## Mus musculus Ly6/PLAUR domain-containing protein 1 (Lypd1)

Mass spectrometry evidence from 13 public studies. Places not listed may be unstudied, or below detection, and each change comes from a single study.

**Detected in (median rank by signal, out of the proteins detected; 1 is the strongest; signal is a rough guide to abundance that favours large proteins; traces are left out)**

cerebrospinal fluid | no. 830 of 1900 (3 studies, 640 to 830)
striatum | no. 3000 of 6100 (2 studies, 2300 to 3700)
hippocampus | no. 3200 of 6600 (4 studies, 2000 to 4000)
brain | no. 4000 of 7500 (3 studies, 3300 to 4100)

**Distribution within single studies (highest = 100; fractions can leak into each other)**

septum 100, hippocampus 74, striatum 59, frontal cortex 51, down to cerebellum 21

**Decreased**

anti-THSD7A IgG vs control IgG, in wild-type mice, in isolated glomeruli of mice: 3.2× (n=7)

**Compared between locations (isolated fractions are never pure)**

cerebellum vs hippocampus, males, in Mus musculus synaptic membranes: quantified only in hippocampus male (n=4)
cerebellum vs frontal cortex, in Mus musculus: 2.5× lower (n=8)